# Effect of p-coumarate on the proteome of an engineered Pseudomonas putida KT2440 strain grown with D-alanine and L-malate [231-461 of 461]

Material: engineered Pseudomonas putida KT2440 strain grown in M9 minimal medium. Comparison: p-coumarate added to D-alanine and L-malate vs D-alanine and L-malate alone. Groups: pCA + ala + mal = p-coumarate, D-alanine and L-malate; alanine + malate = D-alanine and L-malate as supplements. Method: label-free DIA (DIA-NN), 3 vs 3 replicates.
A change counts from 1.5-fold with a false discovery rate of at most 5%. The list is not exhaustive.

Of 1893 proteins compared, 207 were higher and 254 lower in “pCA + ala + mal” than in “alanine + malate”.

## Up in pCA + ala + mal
OmpA domain protein (PP_3090) [Q88IA9]: 2.3×, 3/3 agree; Intermembrane phospholipid transport system permease protein MlaE (mlaE) [Q88P93]: 2.3×, 3/3 agree; GNAT family N-acetyltransferase (PP_4942) [Q88D85]: 2.3×, 3/3 agree; Uncharacterized amino acid permease YtnA (ytnA) [Q88NZ4]: 2.3×, 3/3 agree; Large ribosomal subunit protein bL31 (rpmE) [Q88CU3]: 2.3×, 3/3 agree; 2-C-methyl-D-erythritol 2,4-cyclodiphosphate synthase (ispF) [Q88MF3]: 2.3×, 3/3 agree; tRNA sulfurtransferase (thiI) [Q88CY4]: 2.3×, 3/3 agree; Transcriptional regulator, MarR family (PP_4515) [Q88EF0]: 2.2×, 3/3 agree; Retropepsin-like aspartic endopeptidase domain-containing protein (PP_2332) [Q88KF8]: 2.2×, 3/3 agree; Protein ClpV1 (clpV) [Q88IA4]: 2.2×, 3/3 agree; Universal stress protein family (PP_2745) [Q88JA4]: 2.2×, 3/3 agree.
Adenylosuccinate synthetase (purA) [Q88DD8]: 2.2×, 3/3 agree; Type VI secretion protein (PP_3100) [Q88I99]: 2.2×, 3/3 agree; Ribosomal RNA large subunit methyltransferase J (rlmJ) [Q88D82]: 2.1×, 3/3 agree; Uncharacterized protein (PP_2874) [Q88IX5]: 2.1×, 3/3 agree; DEAD-box ATP-dependent RNA helicase RhpA (rhlE-I) [Q88DQ7]: 2.1×, 3/3 agree; Uncharacterized protein PP_0002 (PP_0002) [P0A149]: 2×, 3/3 agree; ATP-dependent RNA helicase DeaD (deaD) [Q88LR1]: 2×, 3/3 agree; tRNA-cytidine(32) 2-sulfurtransferase (ttcA) [Q88MD2]: 2×, 3/3 agree; Glutathione hydrolase proenzyme (ggt) [Q88E09]: 2×, 3/3 agree; Imelysin-like domain-containing protein (PP_0909) [Q88PE1]: 2×, 3/3 agree; tRNA uridine(34) hydroxylase (trhO) [Q88M17]: 2×, 3/3 agree.
DUF541 domain-containing protein (PP_0886) [Q88PG4]: 1.9×, 3/3 agree; Aldolase/synthase (PP_1791) [Q88LY5]: 1.9×, 3/3 agree; Probable ATP-binding protein YbiT (ybiT) [Q88IR3]: 1.9×, 3/3 agree; Uricase/urate oxidase (puuD) [Q88IA0]: 1.9×, 3/3 agree; Ribosomal RNA large subunit methyltransferase H (rlmH) [Q88DL7]: 1.9×, 3/3 agree; Poly(A) polymerase I (pcnB) [Q88DX1]: 1.9×, 3/3 agree; Succinate--CoA ligase [ADP-forming] subunit beta (sucC) [Q88FB2]: 1.9×, 3/3 agree; Ornithine carbamoyltransferase (argF) [Q88NX4]: 1.8×, 3/3 agree; Iron(III) iron ABC transporter, periplasmic iron-binding protein (fbpA) [Q88CI5]: 1.8×, 3/3 agree; Cofactor of beta-methylthiolation of ribosomal protein S12 (ycaO) [Q88GU7]: 1.8×, 3/3 agree; Glutamate dehydrogenase (gdhA) [Q88Q23]: 1.8×, 3/3 agree.
Guanylate kinase (gmk) [Q88C87]: 1.8×, 3/3 agree; NADH-quinone oxidoreductase subunit A (nuoA) [Q88FH7]: 1.8×, 3/3 agree; ImpA N-terminal domain-containing protein (PP_3088) [Q88IB1]: 1.8×, 3/3 agree; Multicopper oxidase (cumA) [Q88P19]: 1.8×, 3/3 agree; ATP-binding protein Uup (uup) [Q88L06]: 1.8×, 3/3 agree; Putative regulatory protein FmdB zinc ribbon domain-containing protein (PP_1212) [Q88NJ5]: 1.8×, 3/3 agree; Type IV / VI secretion system DotU domain-containing protein (PP_3092) [Q88IA7]: 1.8×, 3/3 agree; Succinate--CoA ligase [ADP-forming] subunit alpha (sucD) [Q88FB3]: 1.8×, 3/3 agree; ornithine decarboxylase (speC) [Q88PI6]: 1.8×, 3/3 agree; Fe-S protein (PP_2340) [Q88KF0]: 1.8×, 3/3 agree; Small ribosomal subunit protein bS16 (rpsP) [Q88MV6]: 1.7×, 3/3 agree.
Glutamine--fructose-6-phosphate aminotransferase [isomerizing] (glmS) [Q88BX8]: 1.7×, 3/3 agree; Small ribosomal subunit protein uS11 (rpsK) [P59374]: 1.7×, 3/3 agree; Universal stress protein family (PP_3288) [Q88HR5]: 1.7×, 3/3 agree; Homocysteine S-methyltransferase family protein (PP_0658) [Q88Q40]: 1.7×, 3/3 agree; 3-octaprenyl-4-hydroxybenzoate carboxy-lyase (ubiD) [Q88CG8]: 1.7×, 3/3 agree; Peptide chain release factor 3 (prfC) [Q88PH8]: 1.7×, 3/3 agree; Small ribosomal subunit protein uS12 (rpsL) [Q88QP0]: 1.7×, 3/3 agree; Luciferase-like monooxygenase (PP_0088) [Q88RP1]: 1.7×, 3/3 agree; L-serine ammonia-lyase (PP_2930) [Q88IR9]: 1.7×, 3/3 agree; GTPase Obg (obg) [Q88Q08]: 1.7×, 3/3 agree; Tol-Pal system protein TolQ (tolQ) [Q88NI8]: 1.7×, 3/3 agree.
Agmatine deiminase (aguA) [Q88R68]: 1.7×, 3/3 agree; Type VI secretion system lipoprotein TssJ (PP_3094) [Q88IA5]: 1.7×, 3/3 agree; ATP-dependent RNA helicase, specific for 23S rRNA (dbpA) [Q88D75]: 1.6×, 3/3 agree; Ribosome maturation factor RimM (rimM) [Q88MV5]: 1.6×, 3/3 agree; Succinate dehydrogenase hydrophobic membrane anchor subunit (sdhD) [Q88FA6]: 1.6×, 3/3 agree; Inositol-1-monophosphatase (suhB) [Q88PL2]: 1.6×, 3/3 agree; 5-aminovalerate aminotransferase DavT (davT) [Q88RB9]: 1.6×, 3/3 agree; Glycosyl transferase (PP_4943) [Q88D84]: 1.6×, 3/3 agree; Small-conductance mechanosensitive channel (PP_1353) [Q88N63]: 1.6×, 3/3 agree; Cysteine desulfurase IscS (iscS) [Q88PK8]: 1.6×, 3/3 agree; Exodeoxyribonuclease 7 large subunit (xseA) [Q88P26]: 1.6×, 3/3 agree.
dnaE [Q88MG5]: 1.6×, 3/3 agree; High-affinity branched-chain amino acid transport ATP-binding protein (livF-II) [Q88DG2]: 1.6×, 3/3 agree; Small ribosomal subunit protein bS20 (rpsT) [Q88Q95]: 1.6×, 3/3 agree; Small ribosomal subunit protein uS15 (rpsO) [Q88DV9]: 1.5×, 3/3 agree; Ribosome-binding factor A (rbfA) [Q88DV8]: 1.5×, 3/3 agree; Lipoyl synthase (lipA) [Q88DM5]: 1.5×, 3/3 agree; Acylneuraminate cytidylyltransferase (PP_1790) [Q88LY6]: 1.5×, 3/3 agree; Large ribosomal subunit protein uL10 (rplJ) [Q88QP3]: 1.5×, 3/3 agree; rmlA [Q88LZ3]: 1.5×, 3/3 agree; Deoxyuridine 5'-triphosphate nucleotidohydrolase (dut) [Q88C95]: 1.5×, 3/3 agree; Phenylalanine--tRNA ligase alpha subunit (pheS) [Q88K23]: 1.5×, 3/3 agree.
Aminotransferase (PP_4421) [Q88EN3]: 1.5×, 3/3 agree; anr [Q88F34]: 1.5×, 3/3 agree; Large ribosomal subunit protein uL16 (rplP) [Q88QM8]: 1.5×, 3/3 agree; Large ribosomal subunit protein uL5 (rplE) [Q88QM3]: 1.5×, 3/3 agree; Large ribosomal subunit protein uL29 (rpmC) [Q88QM7]: 1.5×, 3/3 agree; Transcriptional regulator, TetR family (PP_2475) [Q88K18]: 1.5×, 3/3 agree; Phosphoheptose isomerase (gmhA) [Q88N89]: 1.5×, 3/3 agree; Large ribosomal subunit protein bL17 (rplQ) [Q88QL0]: 1.5×, 3/3 agree; Riboflavin biosynthesis protein (ribF) [Q88Q93]: 1.5×, 3/3 agree; Ribosomal RNA small subunit methyltransferase E (rsmE) [Q88D43]: 1.5×, 3/3 agree; Large ribosomal subunit protein uL11 (rplK) [Q88QP5]: 1.5×, 3/3 agree.
Large ribosomal subunit protein uL13 (rplM) [Q88N97]: 1.5×, 3/3 agree.

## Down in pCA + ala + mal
Cytochrome c-type biogenesis protein CcmE (ccmE) [Q88EX9]: 2.4×, 3/3 agree; AAA+ ATPase domain-containing protein (PP_1372) [Q88N44]: 2.3×, 3/3 agree; Coproporphyrinogen-III oxidase (hemN) [Q88F35]: 2.3×, 3/3 agree; 3-demethoxyubiquinol 3-hydroxylase (coq7) [Q88QR1]: 2.3×, 3/3 agree; Gamma-butyrobetaine hydroxylase-like N-terminal domain-containing protein (PP_5002) [Q88D26]: 2.3×, 3/3 agree; Glutamate synthase, large subunit (PP_1060) [Q88NZ3]: 2.3×, 3/3 agree; NLPA lipoprotein (plpB) [Q88CL5]: 2.3×, 3/3 agree; dihydrouracil dehydrogenase (NAD(+)) (pydA) [Q88FQ0]: 2.3×, 3/3 agree; Periplasmic cystine-binding protein (fliY) [Q88RA6]: 2.3×, 3/3 agree; Uncharacterized protein (PP_4115) [Q88FI1]: 2.3×, 2/2 agree; Methionine ABC transporter, periplasmic binding protein (metQ) [Q88RL7]: 2.3×, 3/3 agree; Catalase (katA) [Q88QK9]: 2.2×, 3/3 agree; Cystathionine gamma-synthase (PP_4594) [Q88E72]: 2.2×, 3/3 agree; Methyl-accepting chemotaxis transducer (PP_2310) [Q88KI0]: 2.2×, 3/3 agree; Outer membrane lipoprotein Blc (PP_4032) [Q88FQ5]: 2.2×, 3/3 agree; Acetyltransferase, GNAT family (PP_5345) [Q88C38]: 2.2×, 3/3 agree; L-lactate dehydrogenase (lldD) [Q88DT3]: 2.2×, 3/3 agree; Ethanolamine ammonia-lyase large subunit (eutB) [Q88QF1]: 2.2×, 3/3 agree; Ribosome hibernation promoting factor (hpf) [P0A147]: 2.2×, 3/3 agree; Chorismatase FkbO/Hyg5-like N-terminal domain-containing protein (PP_3784) [Q88GE0]: 2.2×, 3/3 agree; Aminotransferase (alaC) [Q88PN2]: 2.1×, 3/3 agree; Metal-binding protein (PP_5378) [Q88C05]: 2.1×, 3/3 agree; Trans-aconitate methyltransferase (tam) [Q88JV2]: 2.1×, 3/3 agree; Type IV piliation protein (ycgB) [Q88QU1]: 2.1×, 3/3 agree; Acetyltransferase, GNAT family (PP_3406) [Q88HF3]: 2.1×, 3/3 agree; DUF4174 domain-containing protein (PP_2396) [Q88K95]: 2.1×, 3/3 agree; MaoC domain protein (PP_4817) [Q88DK8]: 2.1×, 3/3 agree; DUF4399 domain-containing protein (PP_5156) [Q88CM4]: 2×, 3/3 agree; High-affinity zinc uptake system protein ZnuA (PP_0120) [Q88RK9]: 2×, 3/3 agree.
Dipeptide ABC transporter-periplasmic binding protein (dppA-II) [Q88PG6]: 2×, 3/3 agree; DUF4398 domain-containing protein (PP_1503) [Q88MR6]: 2×, 3/3 agree; CAIB/BAIF family protein (PP_1475) [Q88MU3]: 2×, 3/3 agree; Bacterioferritin (bfr-I) [Q88QK8]: 2×, 3/3 agree; D-amino acid dehydrogenase 1 (dadA1) [Q88EM0]: 2×, 3/3 agree; PhoH family protein (PP_1291) [Q88NC1]: 2×, 3/3 agree; Peptidase, TldD/PmbA family (PP_4949) [Q88D78]: 2×, 3/3 agree; Outer membrane protein H1 (oprH) [Q88NM2]: 2×, 3/3 agree; Glycerate dehydrogenase (hprA) [Q88PT6]: 2×, 3/3 agree; Glutamine amidotransferase, class I (PP_1842) [Q88LT5]: 2×, 3/3 agree; YheO domain-containing protein (PP_3192) [Q88I10]: 2×, 3/3 agree; NAD-specific glutamate dehydrogenase (gdhB) [Q88L55]: 1.9×, 3/3 agree; N-methylproline demethylase (stcD) [Q88DS0]: 1.9×, 3/3 agree; ABC transporter-ATP binding subunit (ybbA) [Q88KH3]: 1.9×, 2/2 agree; DUF3144 domain-containing protein (PP_2053) [Q88L82]: 1.9×, 3/3 agree; Omega-amino acid--pyruvate aminotransferase (PP_0596) [Q88Q98]: 1.9×, 3/3 agree; Histidine utilization repressor (hutC) [Q88CZ4]: 1.9×, 3/3 agree; Universal stress protein family (PP_2187) [Q88KV2]: 1.9×, 3/3 agree; L,D-TPase catalytic domain-containing protein (PP_2320) [Q88KH0]: 1.9×, 3/3 agree; Thiopurine S-methyltransferase (tpm) [Q88LQ9]: 1.9×, 3/3 agree; Peptidase (ydcP) [Q88H64]: 1.9×, 3/3 agree; Aldehyde dehydrogenase (calB) [Q88CR0]: 1.9×, 3/3 agree; Lysine / arginine / ornithine ABC transporter-periplasmic binding protein (argT) [Q88EH7]: 1.9×, 3/3 agree; Holocytochrome c synthetase (ccmF) [Q88EY0]: 1.9×, 3/3 agree; Thiol:disulfide interchange protein (dsbA) [Q88RK2]: 1.9×, 3/3 agree; Peptidyl-prolyl cis-trans isomerase (ppiA) [Q88EC5]: 1.9×, 3/3 agree; N-acetylmuramic acid 6-phosphate phosphatase (mupP) [Q88M11]: 1.9×, 3/3 agree; OmpA family protein (PP_1502) [Q88MR7]: 1.9×, 3/3 agree; Gamma-glutamylputrescine oxidase (puuB) [Q88K44]: 1.9×, 3/3 agree.
methylmalonate-semialdehyde dehydrogenase (CoA acylating) (mmsA-I) [Q88Q97]: 1.9×, 3/3 agree; DNA-binding response regulator UhpA (uhpA) [Q88QS8]: 1.9×, 3/3 agree; Peptidyl-prolyl cis-trans isomerase C (Rotamase C) (ppiC-II) [Q88IC0]: 1.9×, 3/3 agree; Shikimate 5-dehydrogenase (PP_3768) [Q88GF6]: 1.9×, 3/3 agree; Uncharacterized protein (PP_5189) [Q88CJ2]: 1.8×, 3/3 agree; Spermidine/putrescine ABC transporter-periplasmic subunit (spuD) [Q88CJ9]: 1.8×, 3/3 agree; Transcriptional repressor, CI/C2 family (PP_3033) [Q88IG6]: 1.8×, 3/3 agree; Copper chaperone PCu(A)C (PP_4836) [Q88DI9]: 1.8×, 3/3 agree; Acyl-CoA dehydrogenase (PP_4780) [Q88DP4]: 1.8×, 3/3 agree; Glutathione S-transferase reducing arsenate to arsenite (gstB) [Q88LN5]: 1.8×, 3/3 agree; aldehyde dehydrogenase (NAD(+)) (amaB) [Q88CC3]: 1.8×, 3/3 agree; Photosynthetic apparatus regulatory protein RegA (regA) [Q88PG2]: 1.8×, 3/3 agree; Acetyl-coenzyme A synthetase 2 (acsA2) [Q88DW6]: 1.8×, 3/3 agree; DNA-binding stress protein (dps) [Q88NJ7]: 1.8×, 3/3 agree; Spermidine/putrescine ABC transporter-periplasmic subunit (spuE) [Q88CK0]: 1.8×, 3/3 agree; Probable nicotinate-nucleotide pyrophosphorylase [carboxylating] (nadC) [Q88PR1]: 1.8×, 3/3 agree; Acyl-CoA synthetase (PP_2213) [Q88KS6]: 1.8×, 3/3 agree; 1,4-alpha-glucan branching enzyme GlgB (glgB) [Q88FN1]: 1.7×, 3/3 agree; Cytochrome c5 (PP_5267) [Q88CB4]: 1.7×, 3/3 agree; Superoxide dismutase [Fe] (sodB) [Q88PD5]: 1.7×, 3/3 agree; FixH family protein (PP_4260) [Q88F39]: 1.7×, 3/3 agree; Poly(3-hydroxyalkanoate) polymerase 1 (phaA) [Q88D25]: 1.7×, 3/3 agree; Regulator of flagellation (ycfJ) [Q88PL3]: 1.7×, 3/3 agree; Glutamate / aspartate ABC transporter-periplasmic binding protein (gltI) [Q88NY2]: 1.7×, 3/3 agree; L-arginine ABC transporter-periplasmic binding subunit (artJ) [Q88R52]: 1.7×, 3/3 agree; Thiol:disulfide interchange protein (dsbC) [Q88MU9]: 1.7×, 3/3 agree; 3-oxoacyl-(Acyl-carrier-protein) reductase (PP_0581) [Q88QB3]: 1.7×, 3/3 agree; Choline / betaine / carnitine ABC transporter-substrate binding protein (cbcX) [Q88R38]: 1.7×, 3/3 agree; Cytochrome oxidase biogenesis protein (PP_2379) [Q88KB1]: 1.7×, 3/3 agree.
Alpha-1,4-glucan:maltose-1-phosphate maltosyltransferase (glgE) [Q88FM9]: 1.7×, 3/3 agree; braG [Q88NR8]: 1.7×, 3/3 agree; Chromosome partitioning protein ParA (PP_2161) [Q88KX8]: 1.7×, 3/3 agree; Short-chain dehydrogenase (PP_3926) [Q88G00]: 1.7×, 3/3 agree; Acetylornithine deacetylase (argE) [Q88CJ5]: 1.7×, 3/3 agree; UPF0229 protein PP_0396 (PP_0396) [P59351]: 1.7×, 3/3 agree; Lactoylglutathione lyase (gloA) [Q88GF8]: 1.7×, 3/3 agree; Acyl-coenzyme A dehydrogenase (fadE) [Q88LN6]: 1.7×, 3/3 agree; Cytochrome c4 (cc) [Q88RK3]: 1.7×, 3/3 agree; Renalase (PP_0742) [Q88PV6]: 1.6×, 3/3 agree; Cytochrome b (petB) [Q88N94]: 1.6×, 3/3 agree; (S)-ureidoglycine aminohydrolase cupin domain-containing protein (PP_5279) [Q88CA2]: 1.6×, 3/3 agree; Dipeptide ABC transporter-periplasmic binding protein (dppA-III) [Q88PG5]: 1.6×, 3/3 agree; ABC-type dipeptide transporter (dppF) [Q88PH2]: 1.6×, 3/3 agree; Acetyltransferase, GNAT family (PP_0541) [Q88QF3]: 1.6×, 3/3 agree; EVE domain-containing protein (PP_5205) [Q88CH6]: 1.6×, 3/3 agree; Ubiquinone biosynthesis accessory factor UbiJ (ubiJ) [Q88D16]: 1.6×, 3/3 agree; Adenine deaminase (PP_0591) [Q88QA3]: 1.6×, 3/3 agree; Alpha-1,4 glucan phosphorylase (glgP) [Q88CY8]: 1.6×, 3/3 agree; Ubiquinol--cytochrome c reductase, cytochrome c1 (petC) [Q88N93]: 1.6×, 3/3 agree; Carbonic anhydrase (cynT) [Q88RM9]: 1.6×, 3/3 agree; potG [Q88CK1]: 1.6×, 3/3 agree; Glutathione S-transferase family protein (PP_1821) [Q88LV6]: 1.6×, 3/3 agree; DUF6602 domain-containing protein (PP_3707) [Q88GL4]: 1.6×, 3/3 agree; Ornithine carbamoyltransferase, catabolic (arcB) [Q88P53]: 1.6×, 3/3 agree; Glutamate / aspartate ABC transporter-ATP binding subunit (gltL) [Q88NY5]: 1.6×, 3/3 agree; UPF0246 protein PP_1289 (PP_1289) [Q88NC3]: 1.6×, 3/3 agree; Dehydrogenase (PP_1663) [Q88MB1]: 1.6×, 3/3 agree; phnA [Q88Q12]: 1.6×, 3/3 agree.
Alcohol dehydrogenase, zinc-containing (PP_2827) [Q88J22]: 1.6×, 3/3 agree; Transcriptional regulator, Cro/CI family (PP_1716) [Q88M58]: 1.6×, 3/3 agree; Integration host factor subunit alpha (ihfA) [P0A126]: 1.6×, 3/3 agree; non-specific protein-tyrosine kinase (PP_3128) [Q88I73]: 1.6×, 3/3 agree; UDP-N-acetylmuramoylalanine--D-glutamate ligase (murD) [Q88N78]: 1.6×, 3/3 agree; UvrABC system protein B (uvrB) [Q88LF9]: 1.6×, 3/3 agree; Universal stress protein (PP_2132) [Q88L05]: 1.6×, 3/3 agree; 1-deoxy-D-xylulose-5-phosphate synthase (dxs) [Q88QG7]: 1.6×, 3/3 agree; Peroxidase (PP_0235) [Q88R98]: 1.6×, 3/3 agree; Phosphoenolpyruvate carboxylase (ppc) [Q88MR4]: 1.6×, 3/3 agree; Glycine oxidase (thiO) [Q88Q83]: 1.6×, 3/3 agree; Porphobilinogen deaminase (hemC) [Q88RE5]: 1.5×, 3/3 agree; Sulfate/thiosulfate import ATP-binding protein CysA (cysA) [Q88CL2]: 1.5×, 3/3 agree; D-amino acid dehydrogenase 2 (dadA2) [Q88CB1]: 1.5×, 3/3 agree; Carbamate kinase (arcC) [Q88P54]: 1.5×, 3/3 agree; Arginine deiminase (arcA) [Q88P52]: 1.5×, 3/3 agree; Polyamine:pyruvate transaminase (spuC-II) [Q88CJ8]: 1.5×, 3/3 agree; Periplasmic dipeptide transport protein (dppA-IV) [Q88C98]: 1.5×, 3/3 agree; Beta-ketothiolase BktB (bktB) [Q88GH0]: 1.5×, 3/3 agree; Dyp-type peroxidase family protein (PP_3248) [Q88HV5]: 1.5×, 3/3 agree; Aldehyde dehydrogenase (aldB-I) [Q88QE9]: 1.5×, 3/3 agree; N-succinylglutamate 5-semialdehyde dehydrogenase (astD) [Q88EI4]: 1.5×, 3/3 agree; Polyhydroxyalkanoate granule-associated protein GA2 (PP_5007) [Q88D21]: 1.5×, 3/3 agree; Alcohol dehydrogenase, zinc-containing (PP_1816) [Q88LW1]: 1.5×, 3/3 agree; Pyrimidine operon regulatory protein/uracil phosphoribosyltransferase (pyrR) [Q88D31]: 1.5×, 3/3 agree; SPOR domain-containing protein (PP_2449) [Q88K43]: 1.5×, 3/3 agree.